# Protein transport protein Sec23A (SEC23A) in Homo sapiens (entries 1 to 275 of 1102)

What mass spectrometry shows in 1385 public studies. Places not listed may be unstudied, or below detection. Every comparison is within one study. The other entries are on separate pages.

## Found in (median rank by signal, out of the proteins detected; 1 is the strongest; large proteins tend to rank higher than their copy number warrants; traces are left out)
• fibroblasts (Homo sapiens with Murine respirovirus)  rank 190 of 7300 (1 study)
• jejunal enterocytes  rank 190 of 6200 (1 study)
• myospheres  rank 150 of 2500 (1 study)
• iPSC-derived endothelial cells  rank 260 of 6700 (1 study)
• endothelial cells  rank 210 of 4300 (1 study)
• MRC-5 cells (Homo sapiens with Simian adenovirus Y25 with Severe acute respiratory syndrome coronavirus 2)  rank 250 of 5900 (1 study)
• mesangial cells  rank 270 of 6800 (1 study)
• Tig120 fibroblasts  rank 190 of 3500 (1 study)
• DKFZ-BT66 cells  rank 250 of 5700 (1 study)
• lentoid bodies  rank 310 of 8700 (1 study)
• internal thoracic artery endothelial cells  rank 190 of 3000 (1 study)
• HFFF-TERT fibroblasts (Homo sapiens with human cytomegalovirus)  rank 270 of 5800 (1 study)
• jejunal mucosa  rank 290 of 6400 (1 study)
• synovial fibroblasts  rank 280 of 6000 (1 study)
• skeletal muscle myotubes  rank 230 of 3400 (2 studies, 110 to 350)
• osteoblasts  rank 350 of 7100 (1 study)
• fibroblasts (Homo sapiens with Human betaherpesvirus 5)  rank 360 of 6900 (1 study)
• HFFF2 cells  rank 360 of 6700 (1 study)
• bone marrow-derived mesenchymal stromal cells  rank 120 of 650 (1 study)
• meibomian gland carcinoma cells  rank 280 of 3800 (1 study)
• BJ-5ta cells  rank 360 of 6400 (1 study)
• HepAD38 cells  rank 300 of 4400 (1 study)
• mesenchymal stem cells  rank 320 of 4800 (4 studies, 260 to 660)
• C-28/I2 cells  rank 290 of 3800 (1 study)
• PSN1 cells  rank 440 of 8900 (1 study)
• Hs68 cells  rank 160 of 1200 (1 study)
• cartilage chondrocytes  rank 260 of 3100 (1 study)
• induced hepatocytes  rank 370 of 5900 (1 study)
• HFFF2 cells (Homo sapiens with Human betaherpesvirus 5)  rank 400 of 6800 (1 study)
• cancer-associated fibroblasts  rank 400 of 6700 (2 studies, 300 to 500)
• pancreatic stroma  rank 220 of 2000 (1 study)
• cytotrophoblast progenitor cells  rank 270 of 2900 (1 study)
• endothelial colony forming cells  rank 460 of 8300 (1 study)
• myoblasts (Homo sapiens with Zika virus)  rank 290 of 3300 (1 study)
• brain organoids (Homo sapiens with Oropouche virus)  rank 380 of 5200 (1 study)
• bone marrow stromal stem cells  rank 320 of 3700 (1 study)
• HFFF-TERT fibroblasts (Homo sapiens with Human betaherpesvirus 5)  rank 440 of 7000 (2 studies, 230 to 660)
• dental pulp stem cells  rank 350 of 4400 (1 study)
• SCC13 cells  rank 360 of 4400 (1 study)
• skin fibroblasts  rank 350 of 4100 (9 studies, middle half 320 to 620)
• kidney tubular epithelial cells  rank 520 of 9200 (1 study)
• myoblasts  rank 290 of 2700 (2 studies, 280 to 300)
• lung microvascular endothelial cells  rank 380 of 4600 (1 study)
• OV81.2 cells  rank 480 of 7200 (1 study)
• synovial membrane  rank 470 of 7000 (1 study)
• articular chondrocytes  rank 360 of 4000 (2 studies, 220 to 500)
• blood outgrowth endothelial cells  rank 530 of 8300 (1 study)
• limbal epithelial stem cells  rank 370 of 4100 (1 study)
• oocytes  rank 260 of 1900 (1 study)
• MRC-5 cells  rank 350 of 3500 (3 studies, 260 to 760)
• hTERT RPE-1 cells  rank 500 of 7100 (3 studies, 420 to 880)
• MFM223 and MDA-MB-231 cells  rank 500 of 6900 (1 study)
• cardiac fibroblasts  rank 340 of 3200 (2 studies, 240 to 440)
• HFFF-TERT fibroblasts (Homo sapiens with Vaccinia virus)  rank 510 of 6900 (2 studies, 450 to 560)
• bone marrow mesenchymal progenitor cells  rank 360 of 3500 (1 study)
• liver endothelial cells  rank 560 of 8400 (1 study)
• coronary artery smooth muscle cells  rank 380 of 3800 (1 study)
• cardiac endothelial cells  rank 570 of 8400 (1 study)
• lung endothelial cells  rank 570 of 8500 (1 study)
• HFFF-TERT fibroblasts  rank 520 of 6900 (2 studies, 420 to 610)
• Huh7 cells (Homo sapiens with SARS coronavirus)  rank 500 of 6500 (1 study)
• anterior lens capsule  rank 460 of 5500 (1 study)
• hepatic stellate cells  rank 510 of 6400 (1 study)
• brain microvascular endothelial cells  rank 440 of 4900 (5 studies, 350 to 700)
• Huh1 cells  rank 490 of 5900 (2 studies, 230 to 740)
• BJ fibroblasts  rank 320 of 2500 (1 study)
• dermal fibroblasts  rank 470 of 5300 (10 studies, middle half 400 to 570)
• pleura  rank 480 of 5500 (1 study)
• bone marrow mesenchymal stromal cells  rank 450 of 4800 (2 studies, 220 to 680)
• Huh7 cells (Homo sapiens with MERS coronavirus)  rank 550 of 6900 (1 study)
• A549 cells (Homo sapiens with Simian adenovirus Y25 with Severe acute respiratory syndrome coronavirus 2)  rank 530 of 6400 (1 study)
• brain endothelial cells  rank 610 of 8500 (1 study)
• retinal pigment epithelium  rank 560 of 7100 (1 study)
• adipose-derived stem cells  rank 370 of 3100 (1 study)
• CHP-212 cells  rank 290 of 1900 (1 study)
• kidney endothelial cells  rank 610 of 8500 (1 study)
• fibroblasts  rank 500 of 5700 (6 studies, 180 to 1100)
• D283 Med cells  rank 660 of 9600 (1 study)
• TIG-3 cells  rank 550 of 6700 (1 study)
• intestinal epithelial cell monolayers  rank 500 of 5500 (1 study)
• A549 cells (Homo sapiens with Human adenovirus C serotype 5)  rank 510 of 5600 (1 study)
• valve interstitial cells  rank 590 of 7600 (1 study)
• H226 cells  rank 380 of 3100 (1 study)
• NCH82 cells  rank 350 of 2600 (1 study)
• cholangiocytes  rank 600 of 7500 (1 study)
• liver sinusoidal endothelial cells  rank 570 of 6800 (1 study)
• aortic endothelial cells  rank 540 of 6100 (2 studies, 520 to 570)
• coronary artery endothelial cells  rank 390 of 3100 (3 studies, 250 to 540)
• HUVEC  rank 550 of 6000 (7 studies, 290 to 940)
• pericytes  rank 570 of 6500 (1 study)
• bone marrow stromal cells  rank 380 of 2800 (2 studies, 370 to 390)
• KGN cells  rank 460 of 4100 (3 studies, 290 to 480)
• pancreatic cancer cells  rank 580 of 6300 (3 studies, 390 to 690)
• craniopharyngioma  rank 440 of 3600 (1 study)
• dermal lymphatic endothelial cells  rank 500 of 4600 (1 study)
• MCF7 and T47D cells  rank 630 of 7400 (1 study)
• Caco-2 cells  rank 520 of 4900 (6 studies, 220 to 2100)
• NLF cells  rank 440 of 3600 (1 study)
• H4 cells  rank 530 of 5100 (1 study)
• Huh-7 Lunet cells  rank 390 of 2700 (1 study)
• TEX cells  rank 620 of 6800 (1 study)
• pancreatic stellate cells  rank 390 of 2600 (2 studies, 310 to 470)
• fibroblasts (Homo sapiens with human cytomegalovirus)  rank 620 of 6600 (1 study)
• granulosa cells  rank 490 of 4000 (4 studies, 430 to 560)
• hTERT-BJ-5ta fibroblasts  rank 370 of 2300 (1 study)
• HFF-1 cells (Homo sapiens with Monkeypox virus)  rank 430 of 3000 (1 study)
• patient-derived tumoroids  rank 640 of 6600 (1 study)
• HFF-1 cells (Homo sapiens with Human betaherpesvirus 5)  rank 560 of 5100 (1 study)
• organotypic epidermis  rank 650 of 6700 (1 study)
• iPSC-derived myoblasts  rank 600 of 5700 (1 study)
• bladder cancer cell lines  rank 560 of 4900 (1 study)
• pancreatic duct-like organoids  rank 580 of 5200 (2 studies, 560 to 600)
• LS1034 cells  rank 720 of 7900 (1 study)
• astrocytes  rank 510 of 4000 (3 studies, 410 to 720)
• IMR-90 cells  rank 700 of 7500 (1 study)
• intestinal organoid monolayers (Homo sapiens with microbial community)  rank 650 of 6300 (1 study)
• aortic smooth muscle cells  rank 590 of 5300 (1 study)
• iPSC-derived astrocytes (Homo sapiens with JC polyomavirus)  rank 720 of 7600 (1 study)
• PC-3 cells  rank 630 of 5800 (10 studies, middle half 530 to 720)
• liver spheroids  rank 510 of 3700 (2 studies, 480 to 530)
• tumor pericytes  rank 620 of 5600 (1 study)
• DKFZ-BT40 cells  rank 630 of 5600 (1 study)
• hESC-derived organoids  rank 720 of 7200 (1 study)
• WI-38 cells  rank 420 of 2500 (1 study)
• EGI-1 cells  rank 650 of 5800 (1 study)
• medulloblastoma  rank 750 of 7700 (2 studies, 730 to 770)
• A1847 cells  rank 570 of 4400 (1 study)
• endometrial stromal cells  rank 310 of 1300 (1 study)
• HFF-1 cells  rank 600 of 4700 (4 studies, 460 to 830)
• UPMM2 cells  rank 480 of 3000 (1 study)
• mammary epithelial and breast cancer cell lines  rank 580 of 4300 (1 study)
• adrenal medulla  rank 430 of 2400 (1 study)
• Hs 578T cells  rank 660 of 5600 (2 studies, 550 to 770)
• placenta barrier model  rank 740 of 7000 (1 study)
• HCCLM3 cells  rank 670 of 5800 (1 study)
• medulloblastoma tumor  rank 800 of 8300 (1 study)
• LS180 cells  rank 930 of 11000 (1 study)
• hepatocytes  rank 530 of 3500 (7 studies, 460 to 850)
• paraganglioma  rank 530 of 3500 (1 study)
• ABC-1 cells  rank 520 of 3300 (1 study)
• colorectal cancer organoids  rank 710 of 6200 (3 studies, 460 to 1800)
• stem cell-derived cardiomyocyte aggregates  rank 570 of 4000 (1 study)
• SW1710 cells  rank 460 of 2500 (1 study)
• LX-2 cells  rank 780 of 7300 (2 studies, 670 to 890)
• NCI-H2030 cells  rank 690 of 5600 (2 studies, 420 to 950)
• iPSC-derived retinal pigment epithelium  rank 800 of 7600 (1 study)
• iPSC-derived cortical neurons  rank 680 of 5500 (2 studies, 530 to 830)
• UPMM3 cells  rank 520 of 3200 (1 study)
• trophectoderm-like cells  rank 860 of 8600 (1 study)
• bone marrow mesenchymal stem cells  rank 580 of 4000 (3 studies, 280 to 710)
• NBL-S cells  rank 580 of 3900 (1 study)
• cortical organoids  rank 640 of 4900 (4 studies, 360 to 1000)
• VL-17A cells  rank 720 of 6100 (1 study)
• podocytes  rank 480 of 2700 (2 studies, 410 to 550)
• C3A cells  rank 540 of 3400 (1 study)
• carotid artery  rank 430 of 2200 (1 study)
• Huh7 cells  rank 750 of 6500 (14 studies, middle half 490 to 1200)
• ovarian clear cell carcinoma cells  rank 730 of 6100 (1 study)
• HCA2 fibroblasts  rank 410 of 2000 (1 study)
• A549-hACE2 cells  rank 760 of 6700 (1 study)
• NCI-H838 cells  rank 530 of 3100 (1 study)
• WPMY-1 cells  rank 520 of 3100 (1 study)
• HepG2 cells  rank 730 of 6000 (20 studies, middle half 490 to 850)
• olfactory neuroepithelial cells  rank 510 of 2900 (1 study)
• BxPC-3 cells  rank 550 of 3300 (3 studies, 540 to 1400)
• A549 cells (Homo sapiens with Influenza B virus)  rank 700 of 5300 (1 study)
• OVCAR-8 cells  rank 740 of 6000 (3 studies, 610 to 760)
• A549-hACE2 cells (Homo sapiens with Severe acute respiratory syndrome coronavirus 2)  rank 790 of 6700 (1 study)
• SGBS preadipocytes  rank 490 of 2600 (1 study)
• Hep3B2.1-7 cells  rank 780 of 6600 (1 study)
• RERF-LC-KJ cells  rank 550 of 3300 (1 study)
• germinal vesicle oocytes  rank 760 of 6000 (1 study)
• ARPE-19 cells  rank 790 of 6600 (2 studies, 520 to 1100)
• trophectoderm stem cells  rank 540 of 3000 (1 study)
• blastocyst  rank 750 of 5800 (1 study)
• adipocytes  rank 600 of 3700 (2 studies, 160 to 1000)
• choroid plexus organoids  rank 780 of 6300 (1 study)
• metastatic pancreatic ductal adenocarcinoma tumor  rank 830 of 7000 (1 study)
• U-87 MG cells  rank 720 of 5200 (4 studies, 570 to 830)
• dentate gyrus  rank 700 of 4900 (1 study)
• HFF cells infected with parasites (Toxoplasma gondii with Homo sapiens)  rank 630 of 4000 (1 study)
• epithelial cells  rank 540 of 2900 (1 study)
• PNT1A cells  rank 730 of 5300 (1 study)
• cerebral organoids  rank 760 of 5700 (8 studies, middle half 580 to 960)
• jejunal enteroids  rank 820 of 6700 (1 study)
• small intestine epithelium  rank 300 of 890 (1 study)
• umbilical vein endothelial cells  rank 650 of 4100 (6 studies, 470 to 1400)
• H441 cells  rank 890 of 7600 (3 studies, 660 to 1200)
• bronchial epithelial cells (Homo sapiens with Severe acute respiratory syndrome-related coronavirus)  rank 750 of 5400 (1 study)
• liver  rank 700 of 4700 (21 studies, middle half 580 to 920)
• 2-cell embryo  rank 800 of 6100 (1 study)
• KURAMOCHI cells  rank 730 of 5100 (1 study)
• bronchial epithelial cells (Homo sapiens with Severe acute respiratory syndrome coronavirus 2)  rank 750 of 5400 (1 study)
• gingival fibroblasts (Homo sapiens with Human alphaherpesvirus 1)  rank 740 of 5200 (1 study)
• hepatic progenitor cells  rank 600 of 3400 (1 study)
• hCMEC/D3 cells  rank 770 of 5500 (2 studies, 500 to 1000)
• iPSC-derived microglia  rank 840 of 6500 (3 studies, 630 to 1900)
• LNCaP AI cells  rank 860 of 6700 (1 study)
• midbrain organoids  rank 690 of 4400 (2 studies, 660 to 720)
• 1BR3-hTERT cells  rank 900 of 7400 (1 study)
• honeycomb cyst airway  rank 630 of 3500 (1 study)
• foreskin fibroblasts  rank 580 of 3000 (3 studies, 360 to 700)
• WM239A cells  rank 900 of 7200 (1 study)
• enteroids  rank 840 of 6300 (1 study)
• UPMD2 cells  rank 600 of 3200 (1 study)
• 92-1 cells  rank 580 of 2900 (1 study)
• intervertebral disc (Homo sapiens with Mycobacterium tuberculosis)  rank 400 of 1400 (1 study)
• HMC3 cells  rank 970 of 8100 (2 studies, 900 to 1000)
• renal proximal tubular epithelial cells  rank 940 of 7500 (1 study)
• N/TERT keratinocytes  rank 740 of 4700 (1 study)
• primary hepatocytes  rank 760 of 4900 (3 studies, 750 to 790)
• LGG275 astrocytoma cells  rank 800 of 5300 (1 study)
• alveoli  rank 410 of 1400 (1 study)
• KBM-7 cells  rank 950 of 7500 (1 study)
• ileum  rank 650 of 3500 (1 study)
• pericytes (Homo sapiens with Human immunodeficiency virus 1 with Severe acute respiratory syndrome coronavirus 2)  rank 890 of 6500 (1 study)
• HLE-B3 cells  rank 750 of 4600 (1 study)
• NCI-H1568 cells  rank 930 of 7200 (1 study)
• head and neck squamous cell carcinoma tumor  rank 1100 of 9200 (1 study)
• tumor  rank 880 of 6200 (1 study)
• placental villi (Homo sapiens with Zika virus)  rank 630 of 3200 (1 study)
• Purkinje cells  rank 650 of 3400 (1 study)
• Ewing sarcoma cells  rank 960 of 7300 (1 study)
• NCI-H1975 cells  rank 830 of 5500 (2 studies, 590 to 1100)
• A549 cells  rank 890 of 6200 (29 studies, middle half 660 to 1100)
• menstrual blood-derived mesenchymal stem cells  rank 400 of 1300 (1 study)
• SaOS-2 cells  rank 830 of 5400 (2 studies, 460 to 1200)
• colorectal tumor  rank 720 of 4000 (5 studies, 600 to 950)
• chorionic villi  rank 380 of 1100 (2 studies, 330 to 440)
• neural stem cells  rank 1000 of 8400 (2 studies, 870 to 1200)
• SKOV3-IP1 cells  rank 910 of 6300 (1 study)
• renal proximal tubular epithelial cells (Homo sapiens with BK polyomavirus)  rank 1000 of 7500 (1 study)
• SK-MEL-28 cells  rank 1200 of 11000 (1 study)
• iPSC-derived cardioids  rank 780 of 4600 (1 study)
• SU-DIPGXIII cells  rank 590 of 2600 (1 study)
• MEL202 R625G-DEG cells  rank 1000 of 7900 (1 study)
• placental villi  rank 660 of 3200 (1 study)
• HFE145 cells  rank 570 of 2400 (1 study)
• OV231 cells  rank 980 of 7200 (1 study)
• SiHa cells (Homo sapiens with Human papillomavirus type 16)  rank 730 of 3900 (1 study)
• pericytes (Homo sapiens with Severe acute respiratory syndrome coronavirus 2)  rank 940 of 6500 (1 study)
• Patu-T cells  rank 620 of 2800 (1 study)
• bone marrow plasma cells  rank 820 of 4900 (2 studies, 710 to 940)
• NCI-H1650 cells  rank 680 of 3300 (1 study)
• HEK293T cells (Homo sapiens with Severe acute respiratory syndrome coronavirus 2)  rank 850 of 5200 (1 study)
• liver metastasis  rank 990 of 7000 (1 study)
• Caco-2 cells (Homo sapiens with Severe acute respiratory syndrome coronavirus 2)  rank 840 of 5100 (4 studies, 380 to 1500)
• 2102Ep cells  rank 670 of 3200 (1 study)
• pancreatic tumor  rank 840 of 5100 (4 studies, 500 to 940)
• HPNE cells  rank 830 of 4900 (1 study)
• neuroepithelial stem cells  rank 670 of 3200 (1 study)
• MD55A3 cells  rank 1000 of 7700 (1 study)
• ileal surface epithelium  rank 390 of 1100 (1 study)
• CHLA-266 cells  rank 620 of 2700 (1 study)
• hepatocyte-like cells  rank 680 of 3300 (1 study)
• colon goblet cells  rank 980 of 6800 (1 study)
• RPE1 cells  rank 650 of 3000 (6 studies, 250 to 900)
• SNU-387 cells  rank 950 of 6300 (2 studies, 850 to 1100)
• LNCaP-abl cells  rank 520 of 1900 (1 study)
• induced neurons  rank 920 of 5900 (5 studies, 47 to 1300)
• thyroid gland  rank 780 of 4100 (2 studies, 680 to 870)
• cancer cell lines  rank 1000 of 6900 (2 studies, 940 to 1100)
• myotubes  rank 610 of 2500 (3 studies, 260 to 1200)
• SK-OV-3 cells  rank 800 of 4400 (4 studies, 580 to 2200)
• AC16 cells  rank 980 of 6500 (2 studies, 880 to 1100)
• RD cells  rank 1100 of 7700 (2 studies, 950 to 1200)
• 1321N1 cells  rank 1300 of 11000 (1 study)
• pancreatic ductal adenocarcinoma xenograft (Homo sapiens with Mus musculus)  rank 650 of 2800 (1 study)
• PC-3 and PC-3M cells  rank 630 of 2600 (1 study)
• SNU-423 cells  rank 990 of 6600 (1 study)
• brainstem organoids  rank 670 of 3000 (1 study)
• aortic valve  rank 760 of 3800 (1 study)
• PEO1 cells  rank 980 of 6300 (1 study)
• iPSC-derived podocytes  rank 720 of 3400 (1 study)
• osteosarcoma cells  rank 1000 of 7100 (1 study)